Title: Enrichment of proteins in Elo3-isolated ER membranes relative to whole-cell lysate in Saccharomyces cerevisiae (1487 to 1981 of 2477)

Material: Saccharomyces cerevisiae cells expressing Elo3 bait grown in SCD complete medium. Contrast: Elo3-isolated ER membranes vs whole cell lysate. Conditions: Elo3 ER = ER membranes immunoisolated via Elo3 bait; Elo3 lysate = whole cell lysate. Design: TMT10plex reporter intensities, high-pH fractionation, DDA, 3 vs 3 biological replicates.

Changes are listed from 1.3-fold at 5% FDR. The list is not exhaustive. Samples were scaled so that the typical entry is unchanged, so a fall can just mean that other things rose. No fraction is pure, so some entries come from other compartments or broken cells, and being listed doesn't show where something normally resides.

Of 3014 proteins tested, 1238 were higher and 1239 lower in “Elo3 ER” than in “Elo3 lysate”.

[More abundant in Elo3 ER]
FMP32; 3.6×, 3/3 agree, q=3e-06
AIM39; 3.6×, 3/3 agree, q=2e-05
MIC26; 3.5×, 3/3 agree, q=3e-06
MRPL23; 3.5×, 3/3 agree, q=4e-05
MCX1; 3.5×, 3/3 agree, q=3e-05
DCK1; 3.5×, 3/3 agree, q=2e-05
MKT1; 3.5×, 3/3 agree, q=1e-06
ATG8; 3.4×, 3/3 agree, q=0.0004
MOB2; 3.4×, 3/3 agree, q=2e-05
YTA12; 3.4×, 3/3 agree, q=2e-06
TOR1; 3.4×, 3/3 agree, q=0.0001
OMA1; 3.4×, 3/3 agree, q=1e-05
HEM14; 3.4×, 3/3 agree, q=5e-05
PXR1; 3.3×, 3/3 agree, q=6e-05
VPS54; 3.3×, 3/3 agree, q=6e-06
SEC7; 3.3×, 3/3 agree, q=2e-05
CDC7; 3.3×, 3/3 agree, q=2e-05
IRA1; 3.3×, 3/3 agree, q=9e-06
NUP170; 3.3×, 3/3 agree, q=1e-06
EHT1; 3.3×, 3/3 agree, q=2e-05
RPL3; 3.3×, 3/3 agree, q=9e-06
RAS2; 3.3×, 3/3 agree, q=0.002
SKY1; 3.2×, 3/3 agree, q=6e-06
YIP3; 3.2×, 3/3 agree, q=1e-05
DLD1; 3.2×, 3/3 agree, q=2e-05
NUP157; 3.2×, 3/3 agree, q=6e-06
RPS11A; 3.2×, 3/3 agree, q=6e-05
TGL3; 3.2×, 3/3 agree, q=1e-05
PAM18; 3.2×, 3/3 agree, q=0.0004
OXA1; 3.2×, 3/3 agree, q=4e-05
ANR2; 3.2×, 3/3 agree, q=7e-06
HHF1; 3.1×, 3/3 agree, q=0.0002
CBP6; 3.1×, 3/3 agree, q=0.0005
RML2; 3.1×, 3/3 agree, q=6e-05
CIN8; 3.1×, 3/3 agree, q=3e-05
PPN1; 3.1×, 3/3 agree, q=8e-06
ERG6; 3.1×, 3/3 agree, q=2e-06
NUM1; 3.1×, 3/3 agree, q=0.0009
RAD5; 3.1×, 3/3 agree, q=8e-06
NTH2; 3.1×, 3/3 agree, q=5e-06
PAM16; 3×, 3/3 agree, q=0.0002
AIM36; 3×, 3/3 agree, q=0.0002
SWR1; 3×, 3/3 agree, q=3e-06
COX5A; 3×, 3/3 agree, q=0.001
SEC10; 3×, 3/3 agree, q=4e-05
NDI1; 3×, 3/3 agree, q=1e-05
RGR1; 3×, 3/3 agree, q=1e-05
SEC18; 3×, 3/3 agree, q=8e-06
SEN34; 3×, 3/3 agree, q=0.0003
APL3; 3×, 3/3 agree, q=9e-06
SAM35; 2.9×, 3/3 agree, q=0.0003
YPT52; 2.9×, 3/3 agree, q=0.001
MYO2; 2.9×, 3/3 agree, q=4e-05
BNR1; 2.9×, 3/3 agree, q=9e-06
MYO4; 2.9×, 3/3 agree, q=2e-05
TOR2; 2.9×, 3/3 agree, q=3e-05
CDC39; 2.9×, 3/3 agree, q=1e-05
COX6; 2.9×, 3/3 agree, q=0.002
YOR296W; 2.8×, 3/3 agree, q=5e-05
RPS8A; 2.8×, 3/3 agree, q=0.0004
STE18; 2.8×, 3/3 agree, q=0.0008
MDJ2; 2.8×, 3/3 agree, q=8e-05
COG3; 2.8×, 3/3 agree, q=1e-05
KAR2; 2.8×, 3/3 agree, q=8e-06
TOM5; 2.7×, 3/3 agree, q=0.0007
UPF3; 2.7×, 3/3 agree, q=1e-05
RSR1; 2.7×, 3/3 agree, q=5e-05
YJU3; 2.7×, 3/3 agree, q=0.0002
COX13; 2.7×, 3/3 agree, q=0.0002
RIF1; 2.7×, 3/3 agree, q=4e-06
NUP192; 2.7×, 3/3 agree, q=6e-06
VIR1; 2.7×, 3/3 agree, q=6e-06
NUT1; 2.7×, 3/3 agree, q=2e-05
VPS8; 2.7×, 3/3 agree, q=0.0002
YBR138C; 2.7×, 3/3 agree, q=2e-05
MON2; 2.7×, 3/3 agree, q=0.0003
MDN1; 2.7×, 3/3 agree, q=0.0001
CAF130; 2.7×, 3/3 agree, q=3e-05
ATP17; 2.7×, 3/3 agree, q=0.003
ATP4; 2.6×, 3/3 agree, q=0.0001
NDE2; 2.6×, 3/3 agree, q=8e-05
MFG1; 2.6×, 3/3 agree, q=8e-05
HSL1; 2.6×, 3/3 agree, q=0.0006
HRQ1; 2.6×, 3/3 agree, q=1e-05
GCN1; 2.6×, 3/3 agree, q=4e-05
TGL5; 2.6×, 3/3 agree, q=5e-05
SEC3; 2.6×, 3/3 agree, q=3e-05
TGL4; 2.6×, 3/3 agree, q=2e-05
DBF2; 2.6×, 3/3 agree, q=2e-05
CPS1; 2.6×, 3/3 agree, q=2e-05
STE4; 2.6×, 3/3 agree, q=0.002
EPL1; 2.6×, 3/3 agree, q=0.0002
YGL117W; 2.6×, 3/3 agree, q=3e-05
PKC1; 2.5×, 3/3 agree, q=9e-06
RPL23A; 2.5×, 3/3 agree, q=0.0002
GRR1; 2.5×, 3/3 agree, q=1e-05
VAC14; 2.5×, 3/3 agree, q=8e-05
SAM37; 2.5×, 3/3 agree, q=0.0002
STT4; 2.5×, 3/3 agree, q=2e-05
IRA2; 2.5×, 3/3 agree, q=2e-05
YBR197C; 2.5×, 3/3 agree, q=8e-05
ATG11; 2.5×, 3/3 agree, q=1e-05
ECM29; 2.5×, 3/3 agree, q=1e-05
AHA1; 2.5×, 3/3 agree, q=4e-05
HHT1; 2.5×, 3/3 agree, q=0.0002
FAB1; 2.5×, 3/3 agree, q=8e-06
SEC8; 2.5×, 3/3 agree, q=3e-05
RPS5; 2.5×, 3/3 agree, q=0.002
OSH2; 2.5×, 3/3 agree, q=5e-06
VPS52; 2.5×, 3/3 agree, q=2e-05
SEC6; 2.4×, 3/3 agree, q=2e-05
CBP3; 2.4×, 3/3 agree, q=6e-05
SEC5; 2.4×, 3/3 agree, q=5e-05
LDH1; 2.4×, 3/3 agree, q=0.0003
SDH2; 2.4×, 3/3 agree, q=0.0003
NOP8; 2.4×, 3/3 agree, q=4e-05
PET10; 2.4×, 3/3 agree, q=5e-05
VPS53; 2.4×, 3/3 agree, q=4e-05
RPL16B; 2.4×, 3/3 agree, q=0.0008
YFR006W; 2.4×, 3/3 agree, q=9e-06
SEC15; 2.4×, 3/3 agree, q=3e-05
SRP101; 2.4×, 3/3 agree, q=1e-05
GEA1; 2.4×, 3/3 agree, q=4e-05
SDH1; 2.4×, 3/3 agree, q=7e-05
MPT5; 2.4×, 3/3 agree, q=9e-06
MGS1; 2.4×, 3/3 agree, q=0.0002
PEP3; 2.3×, 3/3 agree, q=0.0003
SWH1; 2.3×, 3/3 agree, q=5e-06
TRS130; 2.3×, 3/3 agree, q=0.0003
STU1; 2.3×, 3/3 agree, q=1e-05
BNI1; 2.3×, 3/3 agree, q=2e-05
DOP1; 2.3×, 3/3 agree, q=0.0004
TTI1; 2.3×, 3/3 agree, q=0.0002
RGD3; 2.3×, 3/3 agree, q=2e-05
RIP1; 2.3×, 3/3 agree, q=0.0003
HIR3; 2.3×, 3/3 agree, q=3e-05
VMA8; 2.3×, 3/3 agree, q=4e-05
RPL24B; 2.3×, 3/3 agree, q=0.0001
CYR1; 2.3×, 3/3 agree, q=1e-05
MTC2; 2.3×, 3/3 agree, q=0.0005
MYO1; 2.3×, 3/3 agree, q=0.0001
OSH3; 2.2×, 3/3 agree, q=3e-05
MEH1; 2.2×, 3/3 agree, q=4e-05
POP1; 2.2×, 3/3 agree, q=0.0004
ATG26; 2.2×, 3/3 agree, q=2e-05
GEA2; 2.2×, 3/3 agree, q=5e-05
BEM3; 2.2×, 3/3 agree, q=5e-05
SRY1; 2.2×, 3/3 agree, q=0.002
SMC2; 2.2×, 3/3 agree, q=9e-06
AAT1; 2.2×, 3/3 agree, q=2e-05
EXO70; 2.2×, 3/3 agree, q=0.0004
PRR1; 2.2×, 3/3 agree, q=3e-05
APL1; 2.2×, 3/3 agree, q=4e-05
NMD2; 2.2×, 3/3 agree, q=7e-05
TIM11; 2.2×, 3/3 agree, q=0.002
BUD6; 2.2×, 3/3 agree, q=7e-05
MSP1; 2.2×, 3/3 agree, q=0.001
EFR3; 2.2×, 3/3 agree, q=0.0003
SIL1; 2.2×, 3/3 agree, q=0.0002
SOG2; 2.2×, 3/3 agree, q=1e-05
SCY1; 2.2×, 3/3 agree, q=3e-05
FAA4; 2.2×, 3/3 agree, q=0.0001
LSB1; 2.1×, 3/3 agree, q=0.001
YLR278C; 2.1×, 3/3 agree, q=0.0001
KRE28; 2.1×, 3/3 agree, q=0.0001
COG6; 2.1×, 3/3 agree, q=2e-05
ECM5; 2.1×, 3/3 agree, q=0.0001
PIH1; 2.1×, 3/3 agree, q=0.0002
RPL2A; 2.1×, 3/3 agree, q=0.0007
ROM2; 2.1×, 3/3 agree, q=9e-05
LAA1; 2.1×, 3/3 agree, q=0.0002
SCH9; 2.1×, 3/3 agree, q=2e-05
OM45; 2.1×, 3/3 agree, q=0.0003
KCC4; 2.1×, 3/3 agree, q=0.0004
PIF1; 2.1×, 3/3 agree, q=0.0001
CAF40; 2.1×, 3/3 agree, q=0.0001
KSS1; 2.1×, 3/3 agree, q=0.0004
KIN4; 2.1×, 3/3 agree, q=3e-05
CEX1; 2.1×, 3/3 agree, q=6e-05
MGM1; 2.1×, 3/3 agree, q=0.0002
ROD1; 2.1×, 3/3 agree, q=0.0001
VPS13; 2×, 3/3 agree, q=0.0003
URB1; 2×, 3/3 agree, q=8e-05
COX4; 2×, 3/3 agree, q=3e-05
MTC5; 2×, 3/3 agree, q=8e-05
TFC1; 2×, 3/3 agree, q=0.0005
MEC1; 2×, 3/3 agree, q=0.0008
PUF2; 2×, 3/3 agree, q=0.0003
YOR131C; 2×, 3/3 agree, q=0.0005
STE5; 2×, 3/3 agree, q=0.0001
STU2; 2×, 3/3 agree, q=7e-05
TAF2; 2×, 3/3 agree, q=5e-05
RPO41; 2×, 3/3 agree, q=7e-05
PPZ2; 2×, 3/3 agree, q=0.0002
FRK1; 2×, 3/3 agree, q=0.0006
DBF20; 2×, 3/3 agree, q=0.0005
PRP8; 2×, 3/3 agree, q=7e-05
PEP5; 2×, 3/3 agree, q=0.0007
ACK1; 1.9×, 3/3 agree, q=0.0001
GUT2; 1.9×, 3/3 agree, q=0.002
YDR061W; 1.9×, 3/3 agree, q=0.003
PTP3; 1.9×, 3/3 agree, q=0.0003
YML020W; 1.9×, 3/3 agree, q=0.0001
PSK1; 1.9×, 3/3 agree, q=0.0003
PSK2; 1.9×, 3/3 agree, q=0.0002
CCZ1; 1.9×, 3/3 agree, q=0.001
KKQ8; 1.9×, 3/3 agree, q=0.003
COQ1; 1.9×, 3/3 agree, q=0.0004
IRC5; 1.9×, 3/3 agree, q=7e-05
KRE5; 1.9×, 3/3 agree, q=0.0004
PXL1; 1.9×, 3/3 agree, q=0.0005
YLL032C; 1.9×, 3/3 agree, q=0.0001
RPS31; 1.9×, 3/3 agree, q=0.002
SIR3; 1.9×, 3/3 agree, q=0.0001
RDS2; 1.9×, 3/3 agree, q=0.0003
ATG1; 1.9×, 3/3 agree, q=0.0001
YMR160W; 1.9×, 3/3 agree, q=0.001
FPK1; 1.9×, 3/3 agree, q=7e-05
SPP41; 1.9×, 3/3 agree, q=0.001
SSK2; 1.9×, 3/3 agree, q=8e-05
SMC4; 1.9×, 3/3 agree, q=8e-05
HOS2; 1.9×, 3/3 agree, q=0.0006
AIM46; 1.9×, 3/3 agree, q=0.0003
SAC3; 1.9×, 3/3 agree, q=0.0003
VPS34; 1.8×, 3/3 agree, q=0.0005
VID27; 1.8×, 3/3 agree, q=8e-05
SHE4; 1.8×, 3/3 agree, q=7e-05
MRP4; 1.8×, 3/3 agree, q=0.001
PDC2; 1.8×, 3/3 agree, q=0.0001
SMC5; 1.8×, 3/3 agree, q=0.0001
VAM7; 1.8×, 3/3 agree, q=0.005
SRP54; 1.8×, 3/3 agree, q=0.0002
GYP1; 1.8×, 3/3 agree, q=0.0003
USO1; 1.8×, 3/3 agree, q=7e-05
SEC21; 1.8×, 3/3 agree, q=7e-05
MUK1; 1.8×, 3/3 agree, q=0.0001
NUP133; 1.8×, 3/3 agree, q=0.0001
LCL2; 1.8×, 3/3 agree, q=0.01
TOF1; 1.8×, 3/3 agree, q=5e-05
TRS120; 1.8×, 3/3 agree, q=0.0004
VPS3; 1.8×, 3/3 agree, q=0.0003
SDT1; 1.8×, 3/3 agree, q=0.007
APM1; 1.8×, 3/3 agree, q=0.0001
RTC4; 1.8×, 3/3 agree, q=0.0001
MAD2; 1.8×, 3/3 agree, q=0.0009
STP22; 1.8×, 3/3 agree, q=0.0002
SEC9; 1.8×, 3/3 agree, q=0.02

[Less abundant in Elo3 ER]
PDR16; 2.4×, 3/3 agree, q=8e-05
ENT1; 2.4×, 3/3 agree, q=2e-05
SMD1; 2.4×, 3/3 agree, q=0.001
LEA1; 2.4×, 3/3 agree, q=6e-05
YER134C; 2.4×, 3/3 agree, q=4e-05
PFK1; 2.4×, 3/3 agree, q=0.0004
TFB3; 2.4×, 3/3 agree, q=4e-05
ARP5; 2.4×, 3/3 agree, q=6e-05
MTD1; 2.4×, 3/3 agree, q=0.0003
DAM1; 2.4×, 3/3 agree, q=0.0006
MSN4; 2.4×, 3/3 agree, q=3e-05
FAP7; 2.4×, 3/3 agree, q=3e-05
CTI6; 2.4×, 3/3 agree, q=2e-05
PPM2; 2.4×, 3/3 agree, q=2e-05
FMP40; 2.4×, 3/3 agree, q=0.005
NPT1; 2.4×, 3/3 agree, q=2e-05
ACT1; 2.4×, 3/3 agree, q=3e-05
GPX2; 2.3×, 3/3 agree, q=0.0005
RSC4; 2.3×, 3/3 agree, q=5e-05
YJL218W; 2.3×, 3/3 agree, q=0.0005
TMA108; 2.3×, 3/3 agree, q=0.0003
PRE1; 2.3×, 3/3 agree, q=0.0002
SEC17; 2.3×, 3/3 agree, q=0.0002
ACF2; 2.3×, 3/3 agree, q=4e-05
YHR127W; 2.3×, 3/3 agree, q=8e-06
LOC1; 2.3×, 3/3 agree, q=0.0001
LSM3; 2.3×, 3/3 agree, q=7e-05
MRPL20; 2.3×, 3/3 agree, q=0.02
FIP1; 2.3×, 3/3 agree, q=0.0008
MXR1; 2.3×, 3/3 agree, q=0.0003
GIM5; 2.3×, 3/3 agree, q=0.0005
UTP25; 2.3×, 3/3 agree, q=0.001
APN1; 2.3×, 3/3 agree, q=0.0002
YLR225C; 2.3×, 3/3 agree, q=1e-05
MPP6; 2.3×, 3/3 agree, q=2e-05
EFT1; 2.3×, 3/3 agree, q=0.0004
RRP45; 2.3×, 3/3 agree, q=8e-05
NQM1; 2.3×, 3/3 agree, q=0.0001
ARG5,6; 2.3×, 3/3 agree, q=7e-06
LEU9; 2.3×, 3/3 agree, q=2e-05
RPS28A; 2.3×, 3/3 agree, q=0.0009
IVY1; 2.3×, 3/3 agree, q=5e-05
RSM18; 2.3×, 3/3 agree, q=6e-05
LYS4; 2.3×, 3/3 agree, q=0.0005
RPL37B; 2.3×, 3/3 agree, q=0.002
RPL37A; 2.3×, 3/3 agree, q=0.001
NOP7; 2.3×, 3/3 agree, q=4e-05
CAJ1; 2.3×, 3/3 agree, q=0.0006
TSL1; 2.3×, 3/3 agree, q=1e-05
CCS1; 2.3×, 3/3 agree, q=0.0003
MRD1; 2.3×, 3/3 agree, q=4e-05
HMF1; 2.3×, 3/3 agree, q=0.0001
ZPR1; 2.3×, 3/3 agree, q=9e-05
CDC55; 2.2×, 3/3 agree, q=6e-05
ZTA1; 2.2×, 3/3 agree, q=3e-05
AIM45; 2.2×, 3/3 agree, q=7e-06
HEK2; 2.2×, 3/3 agree, q=0.002
SNU71; 2.2×, 3/3 agree, q=0.0002
RPN14; 2.2×, 3/3 agree, q=3e-05
RSM23; 2.2×, 3/3 agree, q=0.0001
MET5; 2.2×, 3/3 agree, q=0.001
PAR32; 2.2×, 3/3 agree, q=9e-05
SEC23; 2.2×, 3/3 agree, q=4e-05
HAS1; 2.2×, 3/3 agree, q=2e-05
SPT2; 2.2×, 3/3 agree, q=0.0003
TPA1; 2.2×, 3/3 agree, q=0.0001
NOP6; 2.2×, 3/3 agree, q=0.0004
SFH1; 2.2×, 3/3 agree, q=5e-05
PDI1; 2.2×, 3/3 agree, q=2e-05
SSQ1; 2.2×, 3/3 agree, q=3e-05
HSP104; 2.2×, 3/3 agree, q=0.0007
ARB1; 2.2×, 3/3 agree, q=2e-05
CGI121; 2.2×, 3/3 agree, q=0.0003
HEM3; 2.2×, 3/3 agree, q=0.0002
ATP3; 2.2×, 3/3 agree, q=0.002
BFR2; 2.2×, 3/3 agree, q=3e-05
SAD1; 2.2×, 3/3 agree, q=5e-05
LEU4; 2.2×, 3/3 agree, q=3e-05
IRC25; 2.2×, 3/3 agree, q=0.0001
VPS27; 2.2×, 3/3 agree, q=2e-05
CTK1; 2.2×, 3/3 agree, q=0.0005
ISY1; 2.2×, 3/3 agree, q=0.0002
NIT3; 2.2×, 3/3 agree, q=0.0002
NAN1; 2.2×, 3/3 agree, q=0.0005
NGL2; 2.2×, 3/3 agree, q=0.0002
YKL069W; 2.2×, 3/3 agree, q=0.0003
ENP2; 2.2×, 3/3 agree, q=0.0001
ROY1; 2.2×, 3/3 agree, q=0.0002
LAA2; 2.2×, 3/3 agree, q=0.0005
YGP1; 2.1×, 3/3 agree, q=0.002
RPN10; 2.1×, 3/3 agree, q=0.003
RQC2; 2.1×, 3/3 agree, q=0.0008
APD1; 2.1×, 3/3 agree, q=3e-05
PBA1; 2.1×, 3/3 agree, q=2e-05
ARC18; 2.1×, 3/3 agree, q=0.0005
PSP1; 2.1×, 3/3 agree, q=0.004
HEM4; 2.1×, 3/3 agree, q=0.005
NAB3; 2.1×, 3/3 agree, q=0.0005
ELP3; 2.1×, 3/3 agree, q=7e-05
PAF1; 2.1×, 3/3 agree, q=5e-05
YAP3; 2.1×, 3/3 agree, q=0.0004
SUI3; 2.1×, 3/3 agree, q=0.0002
AAT2; 2.1×, 3/3 agree, q=6e-05
MRPL3; 2.1×, 3/3 agree, q=0.005
YMR196W; 2.1×, 3/3 agree, q=0.0003
HEL2; 2.1×, 3/3 agree, q=7e-05
INP53; 2.1×, 3/3 agree, q=4e-05
ESC1; 2.1×, 3/3 agree, q=0.0004
TEF4; 2.1×, 3/3 agree, q=0.004
REP2; 2.1×, 3/3 agree, q=0.02
ATP5; 2.1×, 3/3 agree, q=0.0006
GND2; 2.1×, 3/3 agree, q=0.001
MAP2; 2.1×, 3/3 agree, q=2e-05
PRP43; 2.1×, 3/3 agree, q=0.0001
NUP60; 2.1×, 3/3 agree, q=4e-05
SKP2; 2.1×, 3/3 agree, q=0.0002
ABZ1; 2.1×, 3/3 agree, q=0.0009
BMS1; 2.1×, 3/3 agree, q=0.0002
SMT3; 2.1×, 3/3 agree, q=0.0001
CAM1; 2.1×, 3/3 agree, q=0.0002
GAL83; 2.1×, 3/3 agree, q=0.0009
RPS1A; 2.1×, 3/3 agree, q=0.0004
YAR1; 2×, 3/3 agree, q=0.0002
STO1; 2×, 3/3 agree, q=0.0008
YGR250C; 2×, 3/3 agree, q=3e-05
FAS1; 2×, 3/3 agree, q=3e-05
MAM33; 2×, 3/3 agree, q=0.0005
GIR2; 2×, 3/3 agree, q=0.0006
MMS2; 2×, 3/3 agree, q=6e-05
MTC1; 2×, 3/3 agree, q=0.001
SFH5; 2×, 3/3 agree, q=9e-05
MET10; 2×, 3/3 agree, q=0.003
PRE10; 2×, 3/3 agree, q=0.0005
DBP10; 2×, 3/3 agree, q=0.0002
GDB1; 2×, 3/3 agree, q=6e-05
SUA5; 2×, 3/3 agree, q=7e-05
SPC110; 2×, 3/3 agree, q=5e-05
CIR2; 2×, 3/3 agree, q=0.0001
YIR035C; 2×, 3/3 agree, q=0.007
CYM1; 2×, 3/3 agree, q=0.0001
RCN2; 2×, 3/3 agree, q=0.0006
QNS1; 2×, 3/3 agree, q=0.0002
OPY1; 2×, 3/3 agree, q=0.001
RSM24; 2×, 3/3 agree, q=0.001
SYF2; 2×, 3/3 agree, q=5e-05
CIS3; 2×, 3/3 agree, q=0.01
CCP1; 2×, 3/3 agree, q=6e-05
PDR17; 2×, 3/3 agree, q=0.001
MRPL17; 2×, 3/3 agree, q=0.0001
RPC34; 2×, 3/3 agree, q=0.001
BCY1; 2×, 3/3 agree, q=4e-05
SSA1; 2×, 3/3 agree, q=0.0001
RDS3; 1.9×, 3/3 agree, q=0.0008
HSF1; 1.9×, 3/3 agree, q=8e-05
IES3; 1.9×, 3/3 agree, q=8e-05
HSC82; 1.9×, 3/3 agree, q=0.004
AIR1; 1.9×, 3/3 agree, q=0.0007
DST1; 1.9×, 3/3 agree, q=0.0001
MRPS17; 1.9×, 3/3 agree, q=0.0001
EIS1; 1.9×, 3/3 agree, q=0.0003
YGK1; 1.9×, 3/3 agree, q=0.0003
CKB1; 1.9×, 3/3 agree, q=0.001
URA8; 1.9×, 3/3 agree, q=7e-05
ATG19; 1.9×, 3/3 agree, q=0.002
ETT1; 1.9×, 3/3 agree, q=0.0001
HAA1; 1.9×, 3/3 agree, q=0.0004
STE23; 1.9×, 3/3 agree, q=3e-05
BSP1; 1.9×, 3/3 agree, q=0.0004
UTP22; 1.9×, 3/3 agree, q=7e-05
LDB19; 1.9×, 3/3 agree, q=0.0002
YMR124W; 1.9×, 3/3 agree, q=7e-05
MRPS5; 1.9×, 3/3 agree, q=0.003
SRM1; 1.9×, 3/3 agree, q=0.004
RTG2; 1.9×, 3/3 agree, q=0.0009
GDH2; 1.9×, 3/3 agree, q=9e-05
RPN1; 1.9×, 3/3 agree, q=0.0006
REH1; 1.9×, 3/3 agree, q=0.0003
DIG1; 1.9×, 3/3 agree, q=0.02
BPL1; 1.9×, 3/3 agree, q=0.0002
SYH1; 1.9×, 3/3 agree, q=4e-05
SAM4; 1.9×, 3/3 agree, q=0.0006
RPN8; 1.9×, 3/3 agree, q=0.0003
NGR1; 1.9×, 3/3 agree, q=0.0002
HOM3; 1.9×, 3/3 agree, q=0.0009
MOT2; 1.9×, 3/3 agree, q=0.0003
RSM7; 1.9×, 3/3 agree, q=0.002
TMA64; 1.9×, 3/3 agree, q=0.0007
MRPL9; 1.9×, 3/3 agree, q=0.002
PRE9; 1.9×, 3/3 agree, q=0.0005
RUP1; 1.9×, 3/3 agree, q=0.003
RPL42A; 1.9×, 3/3 agree, q=0.0001
NUP1; 1.8×, 3/3 agree, q=0.0005
MRPL13; 1.8×, 3/3 agree, q=0.0004
MRN1; 1.8×, 3/3 agree, q=0.0004
NMA1; 1.8×, 3/3 agree, q=7e-05
THI20; 1.8×, 3/3 agree, q=0.0008
RSM10; 1.8×, 3/3 agree, q=0.0003
SET2; 1.8×, 3/3 agree, q=0.0001
RIX1; 1.8×, 3/3 agree, q=0.001
MMF1; 1.8×, 3/3 agree, q=0.002
ABD1; 1.8×, 3/3 agree, q=0.003
MET7; 1.8×, 3/3 agree, q=0.002
HYR1; 1.8×, 3/3 agree, q=0.003
CDC11; 1.8×, 3/3 agree, q=0.001
LSM2; 1.8×, 3/3 agree, q=0.0001
PPH3; 1.8×, 3/3 agree, q=0.0003
CPD1; 1.8×, 3/3 agree, q=0.0003
EFM4; 1.8×, 3/3 agree, q=0.01
UTP11; 1.8×, 3/3 agree, q=0.002
RTF1; 1.8×, 3/3 agree, q=0.002
URC2; 1.8×, 3/3 agree, q=0.002
NAT1; 1.8×, 3/3 agree, q=0.0005
DEP1; 1.8×, 3/3 agree, q=0.0007
HCA4; 1.8×, 3/3 agree, q=9e-05
DFR1; 1.8×, 3/3 agree, q=0.001
NMA111; 1.8×, 3/3 agree, q=0.0004
PFY1; 1.8×, 3/3 agree, q=0.001
ABF1; 1.8×, 3/3 agree, q=0.001
SSD1; 1.8×, 3/3 agree, q=0.005
CPA1; 1.8×, 3/3 agree, q=0.001
HSP78; 1.8×, 3/3 agree, q=0.0005
VMA2; 1.8×, 3/3 agree, q=0.0003
NUP57; 1.8×, 3/3 agree, q=8e-05
TOA2; 1.8×, 3/3 agree, q=0.0001
HDA1; 1.8×, 3/3 agree, q=0.005
SIS1; 1.8×, 3/3 agree, q=0.0002
PUP1; 1.8×, 3/3 agree, q=0.0002
LSG1; 1.8×, 3/3 agree, q=0.0004
SDH8; 1.8×, 3/3 agree, q=0.003
CCT5; 1.8×, 3/3 agree, q=0.0002
MDM20; 1.8×, 3/3 agree, q=0.0001
RSE1; 1.8×, 3/3 agree, q=0.0005
MHT1; 1.8×, 3/3 agree, q=0.0004
PHO2; 1.8×, 3/3 agree, q=0.005
HSP82; 1.8×, 3/3 agree, q=0.01
UTP21; 1.8×, 3/3 agree, q=7e-05
UTP5; 1.8×, 3/3 agree, q=0.0001
YDJ1; 1.8×, 3/3 agree, q=9e-05
RPN6; 1.8×, 3/3 agree, q=0.0001
ICP55; 1.8×, 3/3 agree, q=0.0005
IPI3; 1.8×, 3/3 agree, q=0.0003
SRN2; 1.8×, 3/3 agree, q=0.004
UNG1; 1.8×, 3/3 agree, q=0.0002
GLC3; 1.8×, 3/3 agree, q=0.0007
HEM1; 1.7×, 3/3 agree, q=0.002
SFB2; 1.7×, 3/3 agree, q=0.0003
PRE6; 1.7×, 3/3 agree, q=0.0007
AIM17; 1.7×, 3/3 agree, q=0.0004